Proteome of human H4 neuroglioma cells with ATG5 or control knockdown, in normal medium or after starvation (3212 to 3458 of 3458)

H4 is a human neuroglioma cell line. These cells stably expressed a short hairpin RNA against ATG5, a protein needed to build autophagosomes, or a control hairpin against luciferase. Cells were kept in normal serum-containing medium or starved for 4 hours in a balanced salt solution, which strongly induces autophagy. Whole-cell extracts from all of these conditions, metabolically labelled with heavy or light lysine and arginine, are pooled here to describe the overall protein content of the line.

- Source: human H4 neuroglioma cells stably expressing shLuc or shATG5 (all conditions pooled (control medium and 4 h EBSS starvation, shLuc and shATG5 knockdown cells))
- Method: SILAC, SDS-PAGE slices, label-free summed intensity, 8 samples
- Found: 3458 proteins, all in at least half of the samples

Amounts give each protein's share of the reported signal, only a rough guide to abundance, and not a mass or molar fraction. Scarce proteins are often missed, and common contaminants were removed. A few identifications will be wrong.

- Formin-binding protein 1-like (FNBP1L); 1.7 ppm, seen in 7 of 8
- Exocyst complex component 8 (EXOC8); 1.7 ppm, seen in 6 of 8
- U3 small nucleolar RNA-associated protein 18 homolog (UTP18); 1.7 ppm, seen in 7 of 8
- TATA-binding protein-associated factor 172 (BTAF1); 1.7 ppm, seen in 5 of 8
- Chitinase domain-containing protein 1 (CHID1); 1.7 ppm, seen in 5 of 8
- Spermatogenesis-associated serine-rich protein 2 (SPATS2); 1.7 ppm, seen in 6 of 8
- Mediator of RNA polymerase II transcription subunit 17 (MED17); 1.7 ppm, seen in 7 of 8
- GA-binding protein alpha chain (GABPA); 1.7 ppm, seen in 4 of 8
- Cyclic nucleotide-gated channel alpha-2 (CNGA2); 1.7 ppm, seen in 6 of 8
- Ubiquitin-protein ligase E3C (UBE3C); 1.7 ppm, seen in 5 of 8
- Ribosomal oxygenase 2 (RIOX2); 1.7 ppm, seen in 5 of 8
- Dedicator of cytokinesis protein 5 (DOCK5); 1.7 ppm, seen in 6 of 8
- Mediator of RNA polymerase II transcription subunit 23 (MED23); 1.7 ppm, seen in 6 of 8
- Anoctamin-6 (ANO6); 1.7 ppm, seen in 6 of 8
- A-kinase anchor protein 8-like (AKAP8L); 1.6 ppm, seen in 5 of 8
- E3 ubiquitin-protein ligase ZFP91 (ZFP91); 1.6 ppm, seen in 6 of 8
- Small ribosomal subunit protein uS10m (MRPS10); 1.6 ppm, seen in 6 of 8
- Kinesin light chain 2 (KLC2); 1.6 ppm
- Toll-interacting protein (TOLLIP); 1.6 ppm, seen in 4 of 8
- DNA-directed RNA polymerase II subunit RPB3 (POLR2C); 1.6 ppm, seen in 6 of 8
- Rho guanine nucleotide exchange factor 16 (ARHGEF16); 1.6 ppm, seen in 7 of 8
- Serine/threonine-protein kinase 24 (STK24); 1.6 ppm, seen in 5 of 8
- Nuclear receptor coactivator 7 (NCOA7); 1.6 ppm, seen in 5 of 8
- 5'-3' exoribonuclease 1 (XRN1); 1.6 ppm
- Deubiquitinating protein VCPIP1 (VCPIP1); 1.6 ppm, seen in 5 of 8
- General transcription factor 3C polypeptide 1 (GTF3C1); 1.6 ppm, seen in 6 of 8
- Rho-associated protein kinase 1 (ROCK1); 1.6 ppm
- Bifunctional UDP-N-acetylglucosamine 2-epimerase/N-acetylmannosamine kinase (GNE); 1.6 ppm, seen in 6 of 8
- Lariat debranching enzyme (DBR1); 1.6 ppm, seen in 4 of 8
- Ethanolamine-phosphate cytidylyltransferase (PCYT2); 1.6 ppm, seen in 7 of 8
- 1-phosphatidylinositol 4,5-bisphosphate phosphodiesterase beta-3 (PLCB3); 1.6 ppm, seen in 5 of 8
- SWI/SNF-related matrix-associated actin-dependent regulator of chromatin subfamily D member 2 (SMARCD2); 1.6 ppm, seen in 5 of 8
- Low-density lipoprotein receptor (LDLR); 1.6 ppm, seen in 6 of 8
- DnaJ homolog subfamily C member 17 (DNAJC17); 1.6 ppm, seen in 6 of 8
- Nucleolar protein 12 (NOL12); 1.6 ppm, seen in 6 of 8
- Protein YIPF6 (YIPF6); 1.6 ppm, seen in 5 of 8
- Serine palmitoyltransferase 2 (SPTLC2); 1.5 ppm, seen in 5 of 8
- Complex I assembly factor TIMMDC1, mitochondrial (TIMMDC1); 1.5 ppm, seen in 7 of 8
- ATP synthase subunit s, mitochondrial (DMAC2L); 1.5 ppm, seen in 6 of 8
- Eukaryotic translation initiation factor 2D (EIF2D); 1.5 ppm, seen in 5 of 8
- General transcription and DNA repair factor IIH helicase subunit XPD (ERCC2); 1.5 ppm, seen in 4 of 8
- Vacuolar protein sorting-associated protein 26B (VPS26B); 1.5 ppm, seen in 4 of 8
- ATPase family gene 2 protein homolog A (AFG2A); 1.5 ppm, seen in 7 of 8
- Mitochondrial ribonuclease P catalytic subunit (PRORP); 1.5 ppm, seen in 4 of 8
- Cullin-5 (CUL5); 1.5 ppm, seen in 6 of 8
- Splicing factor U2AF 26 kDa subunit (U2AF1L4/U2AF1); 1.5 ppm, seen in 5 of 8
- Sorting nexin-24 (SNX24); 1.5 ppm, seen in 4 of 8
- Striatin-interacting protein 1 (STRIP1); 1.5 ppm, seen in 6 of 8
- Long-chain fatty acid transport protein 4 (SLC27A4); 1.5 ppm, seen in 7 of 8
- Cyclin-dependent kinases regulatory subunit 1 (CKS1B); 1.5 ppm, seen in 5 of 8
- Serine/threonine-protein phosphatase 4 regulatory subunit 1 (PPP4R1); 1.5 ppm, seen in 6 of 8
- CLIP-associating protein 2 (CLASP2); 1.5 ppm, seen in 4 of 8
- Ubiquitin-conjugating enzyme E2 A (UBE2A); 1.5 ppm, seen in 4 of 8
- Plakophilin-1 (PKP1); 1.5 ppm, seen in 6 of 8
- Glutamine-dependent NAD(+) synthetase (NADSYN1); 1.5 ppm, seen in 6 of 8
- Focadhesin (FOCAD); 1.5 ppm
- Ankyrin repeat domain-containing protein SOWAHC (SOWAHC); 1.5 ppm, seen in 7 of 8
- THO complex subunit 1 (THOC1); 1.5 ppm, seen in 5 of 8
- Cyclin-dependent kinase inhibitor 1 (CDKN1A); 1.5 ppm, seen in 6 of 8
- E3 ubiquitin-protein ligase BRE1B (RNF40); 1.4 ppm, seen in 4 of 8
- GTPase KRas (KRAS); 1.4 ppm, seen in 6 of 8
- Transmembrane protein 59 (TMEM59); 1.4 ppm, seen in 6 of 8
- General transcription factor IIH subunit 4 (GTF2H4); 1.4 ppm, seen in 6 of 8
- Leucine-rich repeat-containing protein 57 (LRRC57); 1.4 ppm
- Thyroid receptor-interacting protein 11 (TRIP11); 1.4 ppm, seen in 5 of 8
- DnaJ homolog subfamily C member 21 (DNAJC21); 1.4 ppm
- Calpain-7 (CAPN7); 1.4 ppm
- Proteasome maturation protein (POMP); 1.4 ppm, seen in 6 of 8
- Alpha-catulin (CTNNAL1); 1.4 ppm
- UPF0598 protein C8orf82 (C8orf82); 1.4 ppm
- TBC1 domain family member 23 (TBC1D23); 1.4 ppm, seen in 5 of 8
- CDP-diacylglycerol--inositol 3-phosphatidyltransferase (CDIPT); 1.4 ppm, seen in 6 of 8
- U3 small nucleolar RNA-interacting protein 2 (RRP9); 1.4 ppm, seen in 4 of 8
- Eukaryotic translation initiation factor 4E-binding protein 1 (EIF4EBP1); 1.4 ppm, seen in 7 of 8
- Eukaryotic translation initiation factor 4 gamma 3 (EIF4G3); 1.4 ppm, seen in 7 of 8
- Receptor expression-enhancing protein 6 (REEP6); 1.4 ppm, seen in 7 of 8
- Biogenesis of lysosome-related organelles complex 1 subunit 1 (BLOC1S1); 1.4 ppm, seen in 6 of 8
- Type-1 angiotensin II receptor-associated protein (AGTRAP); 1.4 ppm, seen in 5 of 8
- Golgi pH regulator B (GPR89B/GPR89A); 1.4 ppm, seen in 4 of 8
- Protein arginine N-methyltransferase 7 (PRMT7); 1.4 ppm, seen in 5 of 8
- Regulation of nuclear pre-mRNA domain-containing protein 2 (RPRD2); 1.4 ppm, seen in 5 of 8
- ER membrane protein complex subunit 8 (EMC8); 1.3 ppm, seen in 5 of 8
- tRNA (34-2'-O)-methyltransferase regulator WDR6 (WDR6); 1.3 ppm, seen in 7 of 8
- General transcription factor 3C polypeptide 5 (GTF3C5); 1.3 ppm, seen in 5 of 8
- Bcl-2-like protein 1 (BCL2L1); 1.3 ppm, seen in 5 of 8
- Translation machinery-associated protein 7 (TMA7); 1.3 ppm
- Mitochondrial ornithine transporter 1 (SLC25A15); 1.3 ppm, seen in 5 of 8
- Pre-mRNA-splicing factor ISY1 homolog (ISY1); 1.3 ppm, seen in 6 of 8
- Multiple myeloma tumor-associated protein 2 (MMTAG2); 1.3 ppm, seen in 7 of 8
- NEDD8 ultimate buster 1 (NUB1); 1.3 ppm, seen in 5 of 8
- Histone deacetylase 4 (HDAC4); 1.3 ppm
- Vacuolar protein sorting-associated protein 28 homolog (VPS28); 1.3 ppm, seen in 4 of 8
- Guanine nucleotide-binding protein G(q) subunit alpha (GNAQ); 1.3 ppm
- Transcription initiation factor IIE subunit beta (GTF2E2); 1.2 ppm, seen in 7 of 8
- Ras-associated and pleckstrin homology domains-containing protein 1 (RAPH1); 1.2 ppm, seen in 4 of 8
- Peroxisomal 2,4-dienoyl-CoA reductase [(3E)-enoyl-CoA-producing] (DECR2); 1.2 ppm, seen in 6 of 8
- MICOS complex subunit MIC27 (APOOL); 1.2 ppm, seen in 6 of 8
- Probable ATP-dependent RNA helicase DDX59 (DDX59); 1.2 ppm, seen in 7 of 8
- Autophagy-related protein 16-1 (ATG16L1); 1.2 ppm, seen in 5 of 8
- Protein Aster-B (GRAMD1B); 1.2 ppm, seen in 5 of 8
- Coiled-coil domain-containing protein 15 (CCDC15); 1.2 ppm, seen in 4 of 8
- Nucleolar and spindle-associated protein 1 (NUSAP1); 1.2 ppm, seen in 7 of 8
- Mitochondrial Rho GTPase 2 (RHOT2); 1.2 ppm, seen in 6 of 8
- DDB1- and CUL4-associated factor 1 (DCAF1); 1.2 ppm, seen in 6 of 8
- Integrator complex subunit 14 (INTS14); 1.2 ppm, seen in 6 of 8
- Origin recognition complex subunit 3 (ORC3); 1.2 ppm, seen in 5 of 8
- (3R)-3-hydroxyacyl-CoA dehydrogenase (HSD17B8); 1.2 ppm, seen in 6 of 8
- CD99 antigen (CD99); 1.2 ppm, seen in 7 of 8
- Peroxisomal membrane protein PEX13 (PEX13); 1.2 ppm, seen in 6 of 8
- Protein phosphatase 1A (PPM1A); 1.2 ppm, seen in 5 of 8
- Nuclear factor of activated T-cells 5 (NFAT5); 1.2 ppm, seen in 5 of 8
- Pogo transposable element with ZNF domain (POGZ); 1.2 ppm, seen in 7 of 8
- Engulfment and cell motility protein 2 (ELMO2); 1.2 ppm, seen in 5 of 8
- Tyrosine-protein phosphatase non-receptor type 2 (PTPN2); 1.2 ppm, seen in 6 of 8
- Iron-sulfur cluster transfer protein NUBPL (NUBPL); 1.2 ppm, seen in 5 of 8
- THO complex subunit 7 (THOC7); 1.2 ppm, seen in 5 of 8
- CCR4-NOT transcription complex subunit 7 (CNOT7); 1.2 ppm, seen in 5 of 8
- Nibrin (NBN); 1.2 ppm, seen in 7 of 8
- Telomerase RNA component interacting RNase (TRIR); 1.2 ppm, seen in 5 of 8
- Dynamin-binding protein (DNMBP); 1.2 ppm, seen in 5 of 8
- H/ACA ribonucleoprotein complex subunit 2 (NHP2); 1.2 ppm, seen in 5 of 8
- Nucleoporin p58/p45 (NUP58); 1.2 ppm, seen in 5 of 8
- MAPK regulated corepressor interacting protein 2 (MCRIP2); 1.1 ppm, seen in 7 of 8
- Pyridine nucleotide-disulfide oxidoreductase domain-containing protein 1 (PYROXD1); 1.1 ppm, seen in 5 of 8
- Prolyl 4-hydroxylase subunit alpha-2 (P4HA2); 1.1 ppm, seen in 4 of 8
- NADH-ubiquinone oxidoreductase chain 4 (MT-ND4); 1.1 ppm, seen in 7 of 8
- Large ribosomal subunit protein mL55 (MRPL55); 1.1 ppm, seen in 6 of 8
- NF-kappa-B inhibitor-interacting Ras-like protein 1 (NKIRAS1); 1.1 ppm, seen in 5 of 8
- Metastasis-associated protein MTA3 (MTA3); 1.1 ppm, seen in 4 of 8
- NAD-dependent protein deacylase sirtuin-5, mitochondrial (SIRT5); 1.1 ppm, seen in 6 of 8
- Solute carrier family 25 member 32 (SLC25A32); 1.1 ppm, seen in 5 of 8
- Protein PALS2 (PALS2); 1.1 ppm, seen in 5 of 8
- General transcription factor IIH subunit 2-like protein (GTF2H2C/GTF2H2); 1.1 ppm, seen in 5 of 8
- Protein canopy homolog 4 (CNPY4); 1.1 ppm, seen in 5 of 8
- Oxysterol-binding protein-related protein 3 (OSBPL3); 1.1 ppm, seen in 6 of 8
- Exopolyphosphatase PRUNE1 (PRUNE1); 1.1 ppm, seen in 5 of 8
- Delta-aminolevulinic acid dehydratase (ALAD); 1.1 ppm, seen in 4 of 8
- tRNA (adenine(58)-N(1))-methyltransferase, mitochondrial (TRMT61B); 1.1 ppm
- KN motif and ankyrin repeat domain-containing protein 2 (KANK2); 1.1 ppm
- Vesicle transport through interaction with t-SNAREs homolog 1A (VTI1A); 1 ppm, seen in 6 of 8
- Craniofacial development protein 1 (CFDP1); 1 ppm, seen in 4 of 8
- Putative E3 ubiquitin-protein ligase UBR7 (UBR7); 1 ppm, seen in 5 of 8
- Ubiquinol-cytochrome c reductase complex assembly factor 2 (UQCC2); 1 ppm, seen in 5 of 8
- Fos-related antigen 2 (FOSL2); 1 ppm
- Protein regulator of cytokinesis 1 (PRC1); 1 ppm, seen in 6 of 8
- Protein CASP (CUX1); 1 ppm
- Leucine-rich repeat flightless-interacting protein 2 (LRRFIP2); 1 ppm, seen in 5 of 8
- E3 ubiquitin-protein ligase UBR2 (UBR2); 1 ppm, seen in 5 of 8
- Armadillo repeat-containing protein 10 (ARMC10); 0.98 ppm, seen in 6 of 8
- Rab proteins geranylgeranyltransferase component A 2 (CHML); 0.98 ppm, seen in 6 of 8
- YY1-associated factor 2 (YAF2); 0.97 ppm, seen in 7 of 8
- Coiled-coil domain-containing protein 127 (CCDC127); 0.97 ppm, seen in 5 of 8
- InaD-like protein (PATJ); 0.97 ppm, seen in 4 of 8
- Probable E3 ubiquitin-protein ligase IRF2BPL (IRF2BPL); 0.97 ppm, seen in 6 of 8
- Adenosylhomocysteinase 3 (AHCYL2); 0.96 ppm, seen in 5 of 8
- Mevalonate kinase (MVK); 0.96 ppm, seen in 4 of 8
- Wolframin (WFS1); 0.96 ppm, seen in 4 of 8
- Nucleolar protein 10 (NOL10); 0.95 ppm, seen in 5 of 8
- Nuclear receptor subfamily 4 group A member 2 (NR4A2/NR4A1); 0.94 ppm, seen in 4 of 8
- Transcription initiation factor IIB (GTF2B); 0.94 ppm, seen in 6 of 8
- Nuclear factor NF-kappa-B p100 subunit (NFKB2); 0.93 ppm, seen in 5 of 8
- Chromodomain-helicase-DNA-binding protein 1 (CHD1); 0.93 ppm, seen in 5 of 8
- Mitochondrial import receptor subunit TOM7 homolog (TOMM7); 0.93 ppm, seen in 7 of 8
- Anthrax toxin receptor 1 (ANTXR1); 0.93 ppm, seen in 4 of 8
- Secernin-3 (SCRN3); 0.93 ppm, seen in 4 of 8
- DNA mismatch repair protein Msh3 (MSH3); 0.92 ppm, seen in 6 of 8
- CCAAT/enhancer-binding protein zeta (CEBPZ); 0.92 ppm, seen in 5 of 8
- Probable ATP-dependent RNA helicase DDX49 (DDX49); 0.91 ppm, seen in 6 of 8
- Peroxiredoxin-like 2A (PRXL2A); 0.91 ppm, seen in 4 of 8
- Beta-galactosidase (GLB1); 0.91 ppm, seen in 5 of 8
- Zinc finger protein-like 1 (ZFPL1); 0.9 ppm, seen in 4 of 8
- Metastasis-associated protein MTA1 (MTA1); 0.9 ppm, seen in 4 of 8
- Coiled-coil domain-containing protein 93 (CCDC93); 0.9 ppm, seen in 4 of 8
- RWD domain-containing protein 4 (RWDD4); 0.88 ppm, seen in 6 of 8
- NADH dehydrogenase [ubiquinone] 1 beta subcomplex subunit 7 (NDUFB7); 0.88 ppm, seen in 5 of 8
- Cathepsin B (CTSB); 0.87 ppm, seen in 4 of 8
- Spastin (SPAST); 0.87 ppm, seen in 5 of 8
- DDB1- and CUL4-associated factor 13 (DCAF13); 0.87 ppm, seen in 5 of 8
- SH2/SH3 adapter protein NCK1 (NCK1); 0.87 ppm, seen in 4 of 8
- DnaJ homolog subfamily B member 2 (DNAJB2); 0.86 ppm, seen in 7 of 8
- Adenylyl cyclase-associated protein 2 (CAP2); 0.85 ppm, seen in 6 of 8
- Transcription factor AP-2-alpha (TFAP2A); 0.85 ppm, seen in 5 of 8
- Anion exchange protein 2 (SLC4A2); 0.84 ppm, seen in 5 of 8
- Leucine zipper transcription factor-like protein 1 (LZTFL1); 0.83 ppm, seen in 4 of 8
- Cleavage and polyadenylation specificity factor subunit 2 (CPSF2); 0.83 ppm, seen in 4 of 8
- Fibronectin type-III domain-containing protein 3A (FNDC3A); 0.83 ppm, seen in 4 of 8
- E3 ubiquitin-protein ligase ZNF598 (ZNF598); 0.82 ppm, seen in 6 of 8
- Mineralization regulator ANKH (ANKH); 0.82 ppm, seen in 5 of 8
- Epidermal growth factor receptor kinase substrate 8-like protein 2 (EPS8L2); 0.82 ppm, seen in 5 of 8
- BRISC and BRCA1-A complex member 1 (BABAM1); 0.81 ppm, seen in 4 of 8
- E3 ubiquitin-protein ligase RNF5 (RNF5); 0.8 ppm, seen in 4 of 8
- Autophagy-related protein 9A (ATG9A); 0.8 ppm, seen in 4 of 8
- Ragulator complex protein LAMTOR2 (LAMTOR2); 0.8 ppm, seen in 4 of 8
- A-kinase anchor protein 8 (AKAP8); 0.8 ppm, seen in 5 of 8
- Rho guanine nucleotide exchange factor 7 (ARHGEF7); 0.78 ppm, seen in 4 of 8
- FHF complex subunit HOOK interacting protein 2A (FHIP2A); 0.77 ppm, seen in 5 of 8
- Histone-lysine N-methyltransferase SMYD3 (SMYD3); 0.77 ppm, seen in 5 of 8
- Mitochondrial intermediate peptidase (MIPEP); 0.77 ppm, seen in 6 of 8
- Tumor necrosis factor alpha-induced protein 2 (TNFAIP2); 0.77 ppm, seen in 4 of 8
- Origin recognition complex subunit 6 (ORC6); 0.76 ppm, seen in 5 of 8
- G patch domain-containing protein 4 (GPATCH4); 0.76 ppm
- Arginase-1 (ARG1); 0.76 ppm, seen in 4 of 8
- Methionine-R-sulfoxide reductase B3 (MSRB3); 0.76 ppm, seen in 5 of 8
- RNA-binding protein 7 (RBM7); 0.73 ppm, seen in 4 of 8
- Deoxycytidine kinase (DCK); 0.73 ppm, seen in 5 of 8
- Pyruvate dehydrogenase phosphatase regulatory subunit, mitochondrial (PDPR); 0.73 ppm, seen in 4 of 8
- Glucosamine-6-phosphate deaminase 2 (GNPDA2); 0.72 ppm, seen in 4 of 8
- Transformation/transcription domain-associated protein (TRRAP); 0.7 ppm, seen in 6 of 8
- Cell surface hyaluronidase CEMIP2 (CEMIP2); 0.69 ppm, seen in 4 of 8
- Mitochondrial import inner membrane translocase subunit Tim17-A (TIMM17A); 0.68 ppm, seen in 5 of 8
- Transcriptional repressor CTCF (CTCF); 0.67 ppm, seen in 5 of 8
- Protein MANBAL (MANBAL); 0.65 ppm, seen in 4 of 8
- Cytochrome c oxidase assembly factor 6 homolog (COA6); 0.64 ppm, seen in 4 of 8
- 1-phosphatidylinositol 4,5-bisphosphate phosphodiesterase gamma-1 (PLCG1); 0.64 ppm, seen in 6 of 8
- Vacuolar protein sorting-associated protein 16 homolog (VPS16); 0.63 ppm, seen in 4 of 8
- CDKN2A-interacting protein (CDKN2AIP); 0.63 ppm, seen in 4 of 8
- N-acetylgalactosamine kinase (GALK2); 0.62 ppm, seen in 4 of 8
- Conserved oligomeric Golgi complex subunit 1 (COG1); 0.62 ppm
- Deoxyribose-phosphate aldolase (DERA); 0.62 ppm, seen in 4 of 8
- BTB/POZ domain-containing protein KCTD15 (KCTD15); 0.61 ppm, seen in 5 of 8
- Kinetochore protein Spc24 (SPC24); 0.61 ppm, seen in 4 of 8
- Protein FAM91A1 (FAM91A1); 0.61 ppm, seen in 4 of 8
- Vacuolar protein sorting-associated protein 18 homolog (VPS18); 0.59 ppm, seen in 5 of 8
- Methylthioribulose-1-phosphate dehydratase (APIP); 0.59 ppm, seen in 4 of 8
- Inositol polyphosphate 5-phosphatase OCRL (OCRL); 0.59 ppm, seen in 4 of 8
- Ubiquitin carboxyl-terminal hydrolase 8 (USP8); 0.58 ppm, seen in 4 of 8
- Ankyrin repeat and SAM domain-containing protein 1A (ANKS1A); 0.58 ppm, seen in 7 of 8
- Ran-binding protein 10 (RANBP10); 0.57 ppm, seen in 5 of 8
- BAG family molecular chaperone regulator 5 (BAG5); 0.57 ppm, seen in 5 of 8
- Acylphosphatase-2 (ACYP2); 0.56 ppm, seen in 5 of 8
- Disintegrin and metalloproteinase domain-containing protein 15 (ADAM15); 0.56 ppm, seen in 4 of 8
- Mixed lineage kinase domain-like protein (MLKL); 0.52 ppm, seen in 4 of 8
- Cytokine receptor-like factor 3 (CRLF3); 0.52 ppm, seen in 5 of 8
- 28S rRNA (uridine-N(3))-methyltransferase (SPOUT1); 0.5 ppm, seen in 4 of 8
- Selenoprotein K (SELENOK); 0.5 ppm, seen in 4 of 8
- Exocyst complex component 6B (EXOC6B); 0.49 ppm, seen in 4 of 8
- Exportin-6 (XPO6); 0.47 ppm, seen in 4 of 8
- ATP synthase mitochondrial F1 complex assembly factor 2 (ATPAF2); 0.47 ppm, seen in 4 of 8
- Pumilio homolog 2 (PUM2); 0.46 ppm, seen in 4 of 8
- Immunoglobulin superfamily member 3 (IGSF3); 0.46 ppm, seen in 4 of 8
- Polycomb protein SUZ12 (SUZ12); 0.44 ppm, seen in 5 of 8
- Ganglioside-induced differentiation-associated protein 2 (GDAP2); 0.42 ppm, seen in 4 of 8
- Kinesin light chain 4 (KLC4); 0.41 ppm, seen in 4 of 8
- E3 ubiquitin-protein ligase NEDD4-like (NEDD4L); 0.38 ppm, seen in 4 of 8
- Uncharacterized protein KIAA1143 (KIAA1143); 0.37 ppm, seen in 4 of 8
- General transcription factor IIH subunit 1 (GTF2H1); 0.35 ppm, seen in 4 of 8
- Integrator complex subunit 1 (INTS1); 0.35 ppm, seen in 4 of 8